Title: Streptomyces coelicolor SCO0741 (Oxidoreductase)

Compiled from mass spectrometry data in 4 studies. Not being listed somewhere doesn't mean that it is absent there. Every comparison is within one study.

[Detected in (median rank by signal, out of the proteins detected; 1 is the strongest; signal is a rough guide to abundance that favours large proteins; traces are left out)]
  cultured cells  rank 310 of 1900 (4 studies, 160 to 480)

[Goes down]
  strain 2H1I vs wild type, in Streptomyces coelicolor colonies grown on SFM agar: 1.7-fold (n=3)
  strain 8H1B vs wild type, in Streptomyces coelicolor colonies grown on SFM agar: 1.7-fold (n=3)
  strain 9H1B vs wild type, in Streptomyces coelicolor colonies grown on SFM agar: 1.6-fold (n=3)